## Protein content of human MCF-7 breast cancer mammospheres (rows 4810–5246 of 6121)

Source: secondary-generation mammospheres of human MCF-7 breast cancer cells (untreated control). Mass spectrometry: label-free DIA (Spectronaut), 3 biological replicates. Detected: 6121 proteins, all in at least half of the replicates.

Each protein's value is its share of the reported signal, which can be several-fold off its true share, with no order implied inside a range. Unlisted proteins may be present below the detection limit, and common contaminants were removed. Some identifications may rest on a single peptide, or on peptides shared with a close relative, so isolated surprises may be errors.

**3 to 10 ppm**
* AAK1 (AP2-associated protein kinase 1) [Q2M2I8]
* ABCC4 (ATP-binding cassette sub-family C member 4) [O15439]
* ABL2 (Tyrosine-protein kinase ABL2) [P42684]
* ACSS3 (Acyl-CoA synthetase short-chain family member 3, mitochondrial) [Q9H6R3]
* ACTR5 (Actin-related protein 5) [Q9H9F9]
* ACTR8 (Actin-related protein 8) [Q9H981]
* ACVR1 (Activin receptor type-1) [Q04771]
* ADGRE5 (Adhesion G protein-coupled receptor E5) [P48960]
* AFAP1 (Actin filament-associated protein 1) [Q8N556]
* AFF4 (AF4/FMR2 family member 4) [Q9UHB7]
* AMBRA1 (Activating molecule in BECN1-regulated autophagy protein 1) [Q9C0C7]
* ANK3 (Ankyrin-3) [Q12955]
* ANTKMT (Adenine nucleotide translocase lysine N-methyltransferase) [Q9BQD7]
* ARF1 (ADP-ribosylation factor 1) [P84077]
* ARHGAP19 (Rho GTPase-activating protein 19) [Q14CB8]
* ARHGAP32 (Rho GTPase-activating protein 32) [A7KAX9]
* ARHGEF17 (Rho guanine nucleotide exchange factor 17) [Q96PE2]
* ARID4A (AT-rich interactive domain-containing protein 4A) [P29374]
* ARID5B (AT-rich interactive domain-containing protein 5B) [Q14865]
* ARK2N (Protein ARK2N) [Q96B23]
* ARL5B (ADP-ribosylation factor-like protein 5B) [Q96KC2]
* ASDURF (ASNSD1 upstream open reading frame protein) [L0R819]
* ASXL2 (Putative Polycomb group protein ASXL2) [Q76L83]
* ATAD2B (ATPase family AAA domain-containing protein 2B) [Q9ULI0]
* ATP11C (Phospholipid-transporting ATPase IG) [Q8NB49]
* ATP5PB (ATP synthase peripheral stalk subunit b, mitochondrial) [P24539]
* ATRIP (ATR-interacting protein) [Q8WXE1]
* B2M (Beta-2-microglobulin) [P61769]
* BANK1 (B-cell scaffold protein with ankyrin repeats) [Q8NDB2]
* BAP1 (Ubiquitin carboxyl-terminal hydrolase BAP1) [Q92560]
* BCAS4 (Breast carcinoma-amplified sequence 4) [Q8TDM0]
* BCL2L11 (Bcl-2-like protein 11) [O43521]
* BCL9 (B-cell CLL/lymphoma 9 protein) [O00512]
* BLOC1S6 (Biogenesis of lysosome-related organelles complex 1 subunit 6) [Q9UL45]
* BUB1B (Mitotic checkpoint serine/threonine-protein kinase BUB1 beta) [O60566]
* C2CD4C (C2 calcium-dependent domain-containing protein 4C) [Q8TF44]
* C2orf69 (Mitochondrial protein C2orf69) [Q8N8R5]
* C4orf33 (UPF0462 protein C4orf33) [Q8N1A6]
* CACTIN (Splicing factor Cactin) [Q8WUQ7]
* CACUL1 (CDK2-associated and cullin domain-containing protein 1) [Q86Y37]
* CAMTA1 (Calmodulin-binding transcription activator 1) [Q9Y6Y1]
* CARD14 (Caspase recruitment domain-containing protein 14) [Q9BXL6]
* CASP2 (Caspase-2) [P42575]
* CBFB (Core-binding factor subunit beta) [J3KTD8]
* CCDC117 (Coiled-coil domain-containing protein 117) [Q8IWD4]
* CCDC126 (Coiled-coil domain-containing protein 126) [Q96EE4]
* CCDC14 (Coiled-coil domain-containing protein 14) [Q49A88]
* CCDC174 (Coiled-coil domain-containing protein 174) [Q6PII3]
* CCM2 (Cerebral cavernous malformations 2 protein) [Q9BSQ5]
* CCP110 (Centriolar coiled-coil protein of 110 kDa) [O43303]
* CD47 (Leukocyte surface antigen CD47) [H0YC40]
* CD81 (CD81 antigen) [P60033]
* CDC37 (Hsp90 co-chaperone Cdc37) [Q16543]
* CDC40 (Pre-mRNA-processing factor 17) [O60508]
* CDCA8 (Borealin) [Q53HL2]
* CDK17 (Cyclin-dependent kinase 17) [Q00537]
* CDK18 (Cyclin-dependent kinase 18) [Q07002]
* CENPK (Centromere protein K) [Q9BS16]
* CEP55 (Centrosomal protein of 55 kDa) [Q53EZ4]
* CFAP298 (Cilia- and flagella-associated protein 298) [P57076]
* CFAP418 (Cilia- and flagella-associated protein 418) [Q96NL8]
* CGAS (Cyclic GMP-AMP synthase) [Q8N884]
* CIAO3 (Cytosolic iron-sulfur assembly component 3) [Q9H6Q4]
* CIAPIN1 (Anamorsin) [Q6FI81]
* CINP (Cyclin-dependent kinase 2-interacting protein) [Q9BW66]
* CLASP1 (CLIP-associating protein 1) [Q7Z460]
* CLN5 (Bis(monoacylglycero)phosphate synthase CLN5) [O75503]
* COL6A1 (Collagen alpha-1(VI) chain) [P12109]
* COMMD2 (COMM domain-containing protein 2) [Q86X83]
* CORO2A (Coronin-2A) [Q92828]
* CPNE4 (Copine-4) [Q96A23]
* CRABP1 (Cellular retinoic acid-binding protein 1) [P29762]
* CRCP (DNA-directed RNA polymerase III subunit RPC9) [O75575]
* CRYBG1 (Beta/gamma crystallin domain-containing protein 1) [Q9Y4K1]
* CRYM-AS1 (Putative uncharacterized protein CRYM-AS1) [A6NIL9]
* CTDP1 (RNA polymerase II subunit A C-terminal domain phosphatase) [Q9Y5B0]
* CTNND2 (Catenin delta-2) [D6RBA8]
* CUL9 (Cullin-9) [Q8IWT3]
* CUTC (Copper homeostasis protein cutC homolog) [Q9NTM9]
* CWC25 (Pre-mRNA-splicing factor CWC25 homolog) [Q9NXE8]
* CYP1A1 (Cytochrome P450 1A1) [P04798]
* CYP1B1 (Cytochrome P450 1B1) [Q16678]
* CYP2J2 (Cytochrome P450 2J2) [P51589]
* DDX46 (RNA helicase) [A0A0C4DG89]
* DENND1A (DENN domain-containing protein 1A) [Q8TEH3]
* DENND4A (C-myc promoter-binding protein) [Q7Z401]
* DGKH (Diacylglycerol kinase eta) [Q86XP1]
* DICER1 (Endoribonuclease Dicer) [Q9UPY3]
* DIPK2A (Divergent protein kinase domain 2A) [Q8NDZ4]
* DIS3L (DIS3-like exonuclease 1) [Q8TF46]
* DLG1 (Disks large homolog 1) [A0A0C4DFT3]
* DLGAP4 (Disks large-associated protein 4) [Q9Y2H0]
* DNAAF2 (Protein kintoun) [Q9NVR5]
* DNAL4 (Dynein axonemal light chain 4) [O96015]
* DPH1 (2-(3-amino-3-carboxypropyl)histidine synthase subunit 1) [Q9BZG8]
* DROSHA (Ribonuclease 3) [Q9NRR4]
* DST (Dystonin) [Q03001]
* DTX2 (Probable E3 ubiquitin-protein ligase DTX2) [Q86UW9]
* DUS3L (tRNA-dihydrouridine(47) synthase [NAD(P)(+)]-like) [Q96G46]
* DXO (Decapping and exoribonuclease protein) [O77932]
* EDRF1 (Erythroid differentiation-related factor 1) [Q3B7T1]
* EEPD1 (Endonuclease/exonuclease/phosphatase family domain-containing protein 1) [Q7L9B9]
* EFR3B (Protein EFR3 homolog B) [Q9Y2G0]
* ELL (RNA polymerase II elongation factor ELL) [P55199]
* ELOVL6 (Very long chain fatty acid elongase 6) [Q9H5J4]
* EMSY (BRCA2-interacting transcriptional repressor EMSY) [Q7Z589]
* ENPP1 (Ectonucleotide pyrophosphatase/phosphodiesterase family member 1) [P22413]
* EPC1 (Enhancer of polycomb homolog 1) [Q9H2F5]
* EPHA2 (Ephrin type-A receptor 2) [P29317]
* EPN3 (Epsin-3) [Q9H201]
* EPPK1 (Epiplakin) [P58107]
* ERCC1 (DNA excision repair protein ERCC-1) [P07992]
* ERCC2 (General transcription and DNA repair factor IIH helicase subunit XPD) [P18074]
* ERVK3-1 (Endogenous retrovirus group K3 member 1) [B3KNS4]
* ESF1 (ESF1 homolog) [Q9H501]
* ETV3 (ETS translocation variant 3) [P41162]
* FABP5 (Fatty acid-binding protein 5) [Q01469]
* FAM117A (Protein FAM117A) [Q9C073]
* FAM174B (Membrane protein FAM174B) [Q3ZCQ3]
* FAM20C (Extracellular serine/threonine protein kinase FAM20C) [Q8IXL6]
* FAM83G (Protein FAM83G) [A6ND36]
* FAM89A (Protein FAM89A) [Q96GI7]
* FARP2 (FERM, ARHGEF and pleckstrin domain-containing protein 2) [O94887]
* FBXO30 (F-box only protein 30) [Q8TB52]
* FBXO44 (F-box only protein 44) [Q9H4M3]
* FBXO6 (F-box only protein 6) [Q9NRD1]
* FBXW11 (F-box/WD repeat-containing protein 11) [Q9UKB1]
* FBXW8 (F-box/WD repeat-containing protein 8) [Q8N3Y1]
* FER (Tyrosine-protein kinase Fer) [P16591]
* FERMT3 (Fermitin family homolog 3) [Q86UX7]
* FGD4 (FYVE, RhoGEF and PH domain-containing protein 4) [F8VWL3]
* FGFR4 (Fibroblast growth factor receptor 4) [P22455]
* FHIP1B (FHF complex subunit HOOK-interacting protein 1B) [Q8N612]
* FHL2 (Four and a half LIM domains protein 2) [Q14192]
* FIGNL1 (Fidgetin-like protein 1) [Q6PIW4]
* FKBPL (FK506-binding protein-like) [Q9UIM3]
* FLOT2 (Flotillin-2) [Q14254]
* FN1 (Fibronectin) [P02751]
* FNDC3A (Fibronectin type-III domain-containing protein 3A) [Q9Y2H6]
* FNIP1 (Folliculin-interacting protein 1) [Q8TF40]
* FOXJ2 (Forkhead box protein J2) [Q9P0K8]
* FPGT (Fucose-1-phosphate guanylyltransferase) [O14772]
* FRG1 (Protein FRG1) [Q14331]
* FRMD6 (FERM domain-containing protein 6) [Q96NE9]
* FTSJ1 (tRNA (cytidine(32)/guanosine(34)-2'-O)-methyltransferase) [Q9UET6]
* GAB2 (GRB2-associated-binding protein 2) [Q9UQC2]
* GABBR1 (Gamma-aminobutyric acid type B receptor subunit 1) [Q9UBS5]
* GALNT10 (Polypeptide N-acetylgalactosaminyltransferase 10) [Q86SR1]
* GCLC (Glutamate--cysteine ligase) [A0A2R8Y648]
* GDPGP1 (GDP-D-glucose phosphorylase 1) [Q6ZNW5]
* GKAP1 (G kinase-anchoring protein 1) [Q5VSY0]
* GLA (Alpha-galactosidase A) [P06280]
* GNB1L (Guanine nucleotide-binding protein subunit beta-like protein 1) [Q9BYB4]
* GNPTAB (N-acetylglucosamine-1-phosphotransferase subunits alpha/beta) [Q3T906]
* GPR180 (Integral membrane protein GPR180) [Q86V85]
* GPRIN1 (G protein-regulated inducer of neurite outgrowth 1) [Q7Z2K8]
* GPSM2 (G-protein-signaling modulator 2) [P81274]
* GRSF1 (G-rich sequence factor 1) [Q12849]
* GSTCD (Glutathione S-transferase C-terminal domain-containing protein) [Q8NEC7]
* H3C1 (Histone H3.1) [P68431]
* HAUS5 (HAUS augmin-like complex subunit 5) [O94927]
* HAUS8 (HAUS augmin-like complex subunit 8) [Q9BT25]
* HCFC2 (Host cell factor 2) [Q9Y5Z7]
* HDAC10 (Polyamine deacetylase HDAC10) [Q969S8]
* HEATR3 (HEAT repeat-containing protein 3) [Q7Z4Q2]
* HELZ (Probable helicase with zinc finger domain) [P42694]
* HEMK2 (Methyltransferase HEMK2) [Q9Y5N5]
* HENMT1 (Small RNA 2'-O-methyltransferase) [Q5T8I9]
* HEXD (Hexosaminidase D) [Q8WVB3]
* HGD (Homogentisate 1,2-dioxygenase) [Q93099]
* HIRA (Protein HIRA) [P54198]
* HLA-A (HLA class I histocompatibility antigen, A alpha chain) [P04439]
* HLCS (Biotin--protein ligase) [P50747]
* HMGCLL1 (3-hydroxy-3-methylglutaryl-CoA lyase, cytoplasmic) [Q8TB92]
* HMGXB4 (HMG domain-containing protein 4) [Q9UGU5]
* HOMEZ (Homeobox and leucine zipper protein Homez) [Q8IX15]
* HPS5 (BLOC-2 complex member HPS5) [Q9UPZ3]
* HS6ST1 (Heparan-sulfate 6-O-sulfotransferase 1) [O60243]
* IFRD1 (Interferon-related developmental regulator 1) [O00458]
* IFT56 (Intraflagellar transport protein 56) [A0AVF1]
* IP6K1 (Inositol hexakisphosphate kinase 1) [Q92551]
* IREB2 (Iron-responsive element-binding protein 2) [P48200]
* IRF3 (Interferon regulatory factor 3) [Q14653]
* IRF6 (Interferon regulatory factor 6) [O14896]
* IRF9 (Interferon regulatory factor 9) [Q00978]
* ISCU (Iron-sulfur cluster assembly enzyme ISCU) [Q9H1K1]
* ISG20 (Interferon-stimulated gene 20 kDa protein) [Q96AZ6]
* ITM2B (Integral membrane protein 2B) [Q9Y287]
* JUNB (Transcription factor JunB) [P17275]
* KANK2 (KN motif and ankyrin repeat domain-containing protein 2) [Q63ZY3]
* KASH5 (Protein KASH5) [M0QXT3]
* KATNA1 (Katanin p60 ATPase-containing subunit A1) [O75449]
* KCTD1 (BTB/POZ domain-containing protein KCTD1) [Q719H9]
* KCTD7 (BTB/POZ domain-containing protein KCTD7) [Q96MP8]
* KCTD9 (BTB/POZ domain-containing protein KCTD9) [Q7L273]
* KDM3A (Lysine-specific demethylase 3A) [Q9Y4C1]
* KDM4A (Lysine-specific demethylase 4A) [O75164]
* KHDC4 (KH homology domain-containing protein 4) [Q7Z7F0]
* KHK (Ketohexokinase) [C9JDL1]
* KIF20B (Kinesin-like protein KIF20B) [Q96Q89]
* KLHL26 (Kelch-like protein 26) [Q53HC5]
* KTI12 (Protein KTI12 homolog) [Q96EK9]
* KYAT1 (Kynurenine--oxoglutarate transaminase 1) [Q16773]
* L1CAM (Neural cell adhesion molecule L1) [P32004]
* LCMT2 (tRNA wybutosine-synthesizing protein 4) [O60294]
* LCP1 (Plastin-2) [P13796]
* LDLRAP1 (Low density lipoprotein receptor adapter protein 1) [Q5SW96]
* LIN52 (Protein lin-52 homolog) [Q52LA3]
* LONRF2 (LON peptidase N-terminal domain and RING finger protein 2) [Q1L5Z9]
* LRRFIP2 (Leucine-rich repeat flightless-interacting protein 2) [Q9Y608]
* LTV1 (Protein LTV1 homolog) [Q96GA3]
* LUZP1 (Leucine zipper protein 1) [Q86V48]
* MALSU1 (Mitochondrial assembly of ribosomal large subunit protein 1) [Q96EH3]
* MAP3K6 (Mitogen-activated protein kinase kinase kinase 6) [O95382]
* MAP4K4 (Mitogen-activated protein kinase kinase kinase kinase 4) [O95819]
* MCC (Colorectal mutant cancer protein) [P23508]
* MED31 (Mediator of RNA polymerase II transcription subunit 31) [Q9Y3C7]
* METAP2 (Methionine aminopeptidase 2) [F8VQZ7]
* METTL9 (Protein-L-histidine N-pros-methyltransferase) [Q9H1A3]
* MFN1 (Mitofusin-1) [Q8IWA4]
* MGA (MAX gene-associated protein) [Q8IWI9]
* MIS18A (Protein Mis18-alpha) [Q9NYP9]
* MORF4L2 (Mortality factor 4-like protein 2) [Q15014]
* MPP7 (MAGUK p55 subfamily member 7) [Q5T2T1]
* MPPE1 (Metallophosphoesterase 1) [Q53F39]
* MPZL2 (Myelin protein zero-like protein 2) [O60487]
* MRPL2 (Large ribosomal subunit protein uL2m) [Q5T653]
* MTHFR (Methylenetetrahydrofolate reductase (NADPH)) [P42898]
* MTNAP1 (Mitochondrial nucleoid-associated protein 1) [Q9BSJ5]
* MTRR (Methionine synthase reductase) [Q9UBK8]
* MTURN (Maturin) [Q8N3F0]
* MUC5AC (Mucin-5AC) [P98088]
* MYO1E (Unconventional myosin-Ie) [Q12965]
* N4BP1 (NEDD4-binding protein 1) [O75113]
* NAALADL2 (Inactive N-acetylated-alpha-linked acidic dipeptidase-like protein 2) [Q58DX5]
* NCK2 (Cytoplasmic protein NCK2) [O43639]
* NCOA6 (Nuclear receptor coactivator 6) [Q14686]
* NCS1 (Neuronal calcium sensor 1) [P62166]
* NDRG3 (Protein NDRG3) [Q9UGV2]
* NDST1 (Bifunctional heparan sulfate N-deacetylase/N-sulfotransferase 1) [P52848]
* NDUFA1 (NADH dehydrogenase [ubiquinone] 1 alpha subcomplex subunit 1) [O15239]
* NDUFAF6 (NADH dehydrogenase (ubiquinone) complex I, assembly factor 6) [Q330K2]
* NFAT5 (Nuclear factor of activated T-cells 5) [O94916]
* NFATC1 (Nuclear factor of activated T-cells, cytoplasmic 1) [O95644]
* NFX1 (Transcriptional repressor NF-X1) [Q12986]
* NOB1 (RNA-binding protein NOB1) [Q9ULX3]
* NOM1 (Nucleolar MIF4G domain-containing protein 1) [Q5C9Z4]
* NSMAF (Protein FAN) [Q92636]
* NUDT15 (Nucleotide triphosphate diphosphatase NUDT15) [Q9NV35]
* NUDT18 (8-oxo-dGDP phosphatase NUDT18) [Q6ZVK8]
* OBSL1 (Obscurin-like protein 1) [O75147]
* ORC6 (Origin recognition complex subunit 6) [Q9Y5N6]
* OSBPL5 (Oxysterol-binding protein-related protein 5) [Q9H0X9]
* OSBPL6 (Oxysterol-binding protein-related protein 6) [Q9BZF3]
* P3H3 (Prolyl 3-hydroxylase 3) [Q8IVL6]
* PADI1 (Protein-arginine deiminase type-1) [Q9ULC6]
* PARP12 (Protein mono-ADP-ribosyltransferase PARP12) [Q9H0J9]
* PARP14 (Protein mono-ADP-ribosyltransferase PARP14) [Q460N5]
* PATZ1 (POZ-, AT hook-, and zinc finger-containing protein 1) [Q9HBE1]
* PCDHB13 (Protocadherin beta-13) [Q9Y5F0]
* PCGF6 (Polycomb group RING finger protein 6) [Q9BYE7]
* PCNX3 (Pecanex-like protein 3) [Q9H6A9]
* PCYT1A (Choline-phosphate cytidylyltransferase A) [P49585]
* PDCD7 (Programmed cell death protein 7) [Q8N8D1]
* PEX13 (Peroxisomal membrane protein PEX13) [Q92968]
* PGAP1 (GPI inositol-deacylase) [Q75T13]
* PGM2L1 (Glucose 1,6-bisphosphate synthase) [Q6PCE3]
* PHAF1 (Phagosome assembly factor 1) [Q9BSU1]
* PHF21A (PHD finger protein 21A) [Q96BD5]
* PIGL (N-acetylglucosaminyl-phosphatidylinositol de-N-acetylase) [Q9Y2B2]
* PIP5K1C (Phosphatidylinositol 4-phosphate 5-kinase type-1 gamma) [O60331]
* PKP2 (Plakophilin-2) [Q99959]
* PLCD1 (1-phosphatidylinositol 4,5-bisphosphate phosphodiesterase delta-1) [P51178]
* PLEKHA3 (Pleckstrin homology domain-containing family A member 3) [Q9HB20]
* PLEKHA5 (Pleckstrin homology domain-containing family A member 5) [Q9HAU0]
* PLIN2 (Perilipin-2) [Q99541]
* PLK1 (Serine/threonine-protein kinase PLK1) [P53350]
* PMF1 (Polyamine-modulated factor 1) [Q6P1K2]
* POC5 (Centrosomal protein POC5) [Q8NA72]
* POFUT2 (GDP-fucose protein O-fucosyltransferase 2) [Q9Y2G5]
* POLB (DNA polymerase beta) [P06746]
* POLR2M (DNA-directed RNA polymerase II subunit GRINL1A, isoforms 4/5) [Q6EEV4]
* POP5 (Ribonuclease P/MRP protein subunit POP5) [Q969H6]
* PPIP5K1 (Inositol hexakisphosphate and diphosphoinositol-pentakisphosphate kinase 1) [Q6PFW1]
* PRELID1 (PRELI domain-containing protein 1, mitochondrial) [Q9Y255]
* PRKAR2A (cAMP-dependent protein kinase type II-alpha regulatory subunit) [P13861]
* PRMT6 (Protein arginine N-methyltransferase 6) [Q96LA8]
* PRMT9 (Protein arginine N-methyltransferase 9) [Q6P2P2]
* PROCR (Endothelial protein C receptor) [Q9UNN8]
* PRR12 (Proline-rich protein 12) [Q9ULL5]
* PRR14L (Protein PRR14L) [Q5THK1]
* PTEN (Phosphatidylinositol 3,4,5-trisphosphate 3-phosphatase and dual-specificity protein phosphatase PTEN) [P60484]
* PTER (N-acetyltaurine hydrolase) [Q96BW5]
* PTPN9 (Tyrosine-protein phosphatase non-receptor type 9) [P43378]
* PTPRF (Receptor-type tyrosine-protein phosphatase F) [P10586]
* PTPRJ (Receptor-type tyrosine-protein phosphatase eta) [Q12913]
* PTRH1 (Peptidyl-tRNA hydrolase) [Q86Y79]
* PYURF (Protein preY, mitochondrial) [Q96I23]
* QPCTL (Glutaminyl-peptide cyclotransferase-like protein) [Q9NXS2]
* R3HCC1L (Coiled-coil domain-containing protein R3HCC1L) [Q7Z5L2]
* RAB26 (Ras-related protein Rab-26) [Q9ULW5]
* RAB40C (Ras-related protein Rab-40C) [Q96S21]
* RABEPK (Rab9 effector protein with kelch motifs) [Q7Z6M1]
* RAVER2 (Ribonucleoprotein PTB-binding 2) [Q9HCJ3]
* RB1CC1 (RB1-inducible coiled-coil protein 1) [Q8TDY2]
* RBBP6 (E3 ubiquitin-protein ligase RBBP6) [Q7Z6E9]
* RBFA (Putative ribosome-binding factor A, mitochondrial) [Q8N0V3]
* RBM45 (RNA-binding protein 45) [Q8IUH3]
* RCCD1 (RCC1 domain-containing protein 1) [A6NED2]
* RCHY1 (RING finger and CHY zinc finger domain-containing protein 1) [Q96PM5]
* RCL1 (RNA 3'-terminal phosphate cyclase-like protein) [Q9Y2P8]
* RECQL4 (ATP-dependent DNA helicase Q4) [O94761]
* REXO2 (Oligoribonuclease, mitochondrial) [Q9Y3B8]
* RFFL (E3 ubiquitin-protein ligase rififylin) [Q8WZ73]
* RFK (Riboflavin kinase) [Q969G6]
* RFX2/RFX3 (DNA-binding protein RFX2) [P48378]
* RFXANK (DNA-binding protein RFXANK) [O14593]
* RGPD1/RGPD2 (RANBP2-like and GRIP domain-containing protein 1) [P0DJD0]
* RIOK2 (Serine/threonine-protein kinase RIO2) [Q9BVS4]
* RIOX2 (Ribosomal oxygenase 2) [Q8IUF8]
* RLIG1 (RNA ligase 1) [Q8N999]
* RNF130 (E3 ubiquitin-protein ligase RNF130) [Q86XS8]
* RNF149 (E3 ubiquitin-protein ligase RNF149) [Q8NC42]
* RNF169 (E3 ubiquitin-protein ligase RNF169) [Q8NCN4]
* RPP21 (Ribonuclease P protein subunit p21) [Q9H633]
* SAC3D1 (SAC3 domain-containing protein 1) [A6NKF1]
* SEC16A (Protein transport protein sec16) [A0A8I5KPG1]
* SECISBP2L (Selenocysteine insertion sequence-binding protein 2-like) [Q93073]
* SEMA3B (Semaphorin-3B) [Q13214]
* SENP2 (Sentrin-specific protease 2) [Q9HC62]
* SENP8 (Sentrin-specific protease 8) [Q96LD8]
* SERPINA5 (Plasma serine protease inhibitor) [P05154]
* SGK3 (Serine/threonine-protein kinase Sgk3) [Q96BR1]
* SGSH (N-sulphoglucosamine sulphohydrolase) [P51688]
* SIRT1 (NAD-dependent protein deacetylase sirtuin-1) [Q96EB6]
* SLC20A2 (Sodium-dependent phosphate transporter 2) [Q08357]
* SLC25A25 (Mitochondrial adenyl nucleotide antiporter SLC25A25) [Q6KCM7]
* SLC2A10 (Solute carrier family 2, facilitated glucose transporter member 10) [O95528]
* SLC2A6 (Solute carrier family 2, facilitated glucose transporter member 6) [Q9UGQ3]
* SLC37A1 (Glucose-6-phosphate exchanger SLC37A1) [P57057]
* SLC38A7 (Sodium-coupled neutral amino acid transporter 7) [Q9NVC3]
* SLC39A10 (Zinc transporter ZIP10) [Q9ULF5]
* SLC5A3 (Sodium/myo-inositol cotransporter) [P53794]
* SLC6A9 (Sodium- and chloride-dependent glycine transporter 1) [P48067]
* SLC9A7 (Sodium/hydrogen exchanger 7) [Q96T83]
* SLC9A8 (Sodium/hydrogen exchanger 8) [Q9Y2E8]
* SMAD3 (Mothers against decapentaplegic homolog 3) [P84022]
* SMIM8 (Small integral membrane protein 8) [Q96KF7]
* SMPD2 (Sphingomyelin phosphodiesterase 2) [O60906]
* SMUG1 (Single-strand selective monofunctional uracil DNA glycosylase) [Q53HV7]
* SNX7 (Sorting nexin-7) [Q9UNH6]
* SOX1 (Transcription factor SOX-1) [O00570]
* SPART (Spartin) [Q8N0X7]
* SPIN4 (Spindlin-4) [Q56A73]
* SPINDOC (Spindlin interactor and repressor of chromatin-binding protein) [Q9BUA3]
* SQLE (Squalene monooxygenase) [Q14534]
* ST7 (Suppression of tumorigenicity 7, isoform CRA_d) [B7Z4L1]
* STEAP3 (Metalloreductase STEAP3) [Q658P3]
* STK11 (Serine/threonine-protein kinase STK11) [Q15831]
* SULT1A3/SULT1A4 (Sulfotransferase 1A3) [P0DMM9]
* SYT7 (Synaptotagmin-7) [O43581]
* SYTL2 (Synaptotagmin-like protein 2) [Q9HCH5]
* TANGO2 (Transport and Golgi organization protein 2 homolog) [Q6ICL3]
* TAPT1 (Transmembrane anterior posterior transformation protein 1 homolog) [Q6NXT6]
* TBC1D4 (TBC1 domain family member 4) [O60343]
* TBL3 (Transducin beta-like protein 3) [Q12788]
* TCEAL1 (Transcription elongation factor A protein-like 1) [Q15170]
* TCP11L1 (T-complex protein 11-like protein 1) [Q9NUJ3]
* TCP11X1/TCP11X2 (T-complex protein 11-like X-linked protein 1) [B4DZS4]
* TEDC1 (Tubulin epsilon and delta complex protein 1) [Q86SX3]
* TERF2 (Telomeric repeat-binding factor 2) [Q15554]
* TFAP4 (Transcription factor AP-4) [Q01664]
* TGFBR1 (TGF-beta receptor type-1) [P36897]
* TGIF2-C20orf24 (Protein TGIF2-C20orf24) [A0A0A6YYL0]
* THRAP3 (Thyroid hormone receptor-associated protein 3) [Q9Y2W1]
* TIGD6 (Tigger transposable element-derived protein 6) [Q17RP2]
* TIMM17A (Mitochondrial import inner membrane translocase subunit Tim17-A) [Q99595]
* TLCD1 (TLC domain-containing protein 1) [Q96CP7]
* TLK1 (Serine/threonine-protein kinase tousled-like 1) [Q9UKI8]
* TMEM123 (Porimin) [Q8N131]
* TMEM219 (Insulin-like growth factor-binding protein 3 receptor) [Q86XT9]
* TMEM259 (Membralin) [Q4ZIN3]
* TMEM260 (Protein O-mannosyl-transferase TMEM260) [Q9NX78]
* TNFAIP8 (Tumor necrosis factor alpha-induced protein 8) [O95379]
* TNFRSF10B (Tumor necrosis factor receptor superfamily member 10B) [O14763]
* TOP3A (DNA topoisomerase 3-alpha) [Q13472]
* TP53BP1 (TP53-binding protein 1) [Q12888]
* TRAF3IP1 (TRAF3-interacting protein 1) [Q8TDR0]
* TRMT11 (tRNA (guanine(10)-N(2))-methyltransferase TRMT11) [Q7Z4G4]
* TRRAP (Transformation/transcription domain-associated protein) [Q9Y4A5]
* TSC1 (Hamartin) [Q92574]
* TSC22D3 (TSC22 domain family protein 3) [D6R8Z7]
* TTC7A (Tetratricopeptide repeat protein 7A) [Q9ULT0]
* TTPAL (Alpha-tocopherol transfer protein-like) [Q9BTX7]
* TUSC3 (Dolichyl-diphosphooligosaccharide--protein glycosyltransferase subunit TUSC3) [Q13454]
* TXNDC11 (Thioredoxin domain-containing protein 11) [Q6PKC3]
* UBE2I (SUMO-conjugating enzyme UBC9) [P63279]
* UBE3B (Ubiquitin-protein ligase E3B) [Q7Z3V4]
* UPF3A (Regulator of nonsense transcripts 3A) [Q9H1J1]
* UPK2 (Uroplakin-2) [O00526]
* UQCR11 (Cytochrome b-c1 complex subunit 10) [O14957]
* URB2 (Unhealthy ribosome biogenesis protein 2 homolog) [Q14146]
* URI1 (Unconventional prefoldin RPB5 interactor 1) [O94763]
* USP20 (Ubiquitin carboxyl-terminal hydrolase 20) [Q9Y2K6]
* USP22 (Ubiquitin carboxyl-terminal hydrolase 22) [Q9UPT9]
* USP35 (Ubiquitin carboxyl-terminal hydrolase 35) [Q9P2H5]
* USP38 (Ubiquitin carboxyl-terminal hydrolase 38) [Q8NB14]
* USP53 (Ubiquitin carboxyl-terminal hydrolase 53) [Q70EK8]
* UTP6 (U3 small nucleolar RNA-associated protein 6 homolog) [Q9NYH9]
* UTRN (Utrophin) [P46939]
* VEZF1 (Vascular endothelial zinc finger 1) [Q14119]
* VKORC1L1 (Vitamin-K-epoxide reductase (warfarin-sensitive)) [A0A3B3ISV4]
* VPS13D (Intermembrane lipid transfer protein VPS13D) [Q5THJ4]
* WAC (WW domain-containing adapter protein with coiled-coil) [A0A0A0MRT2]
* WDR89 (WD repeat-containing protein 89) [Q96FK6]
* WDSUB1 (WD repeat, SAM and U-box domain-containing protein 1) [Q8N9V3]
* WWC1 (Protein KIBRA) [Q8IX03]
* XBP1 (X-box-binding protein 1) [P17861]
* XPO6 (Exportin-6) [Q96QU8]
* ZBTB4 (Zinc finger and BTB domain-containing protein 4) [Q9P1Z0]
* ZC3H11B (Zinc finger CCCH domain-containing protein 11B) [A0A1B0GTU1]
* ZC3H14 (Zinc finger CCCH domain-containing protein 14) [G3V5I6]
* ZCRB1 (Zinc finger CCHC-type and RNA-binding motif-containing protein 1) [Q8TBF4]
* ZER1 (Protein zer-1 homolog) [Q7Z7L7]
* ZFTRAF1 (Zinc finger TRAF-type-containing protein 1) [P0DTL6]
* ZMYM4 (Zinc finger MYM-type protein 4) [Q5VZL5]
* ZMYND8 (MYND-type zinc finger-containing chromatin reader ZMYND8) [Q9ULU4]
* ZNF131 (Zinc finger protein 131) [P52739]
* ZNF318 (Zinc finger protein 318) [Q5VUA4]
* ZNF460 (Zinc finger protein 460) [Q14592]
* ZNF511 (Zinc finger protein 511) [Q8NB15]
* ZNF581 (Zinc finger protein 581) [Q9P0T4]
* ZNF629 (Zinc finger protein 629) [Q9UEG4]
* ZNF668 (Zinc finger protein 668) [Q96K58]
* ZNHIT3 (Zinc finger HIT domain-containing protein 3) [Q15649]
* ZNHIT6 (Box C/D snoRNA protein 1) [Q9NWK9]
* ZWINT (Outer kinetochore KNL1 complex subunit ZWINT) [O95229]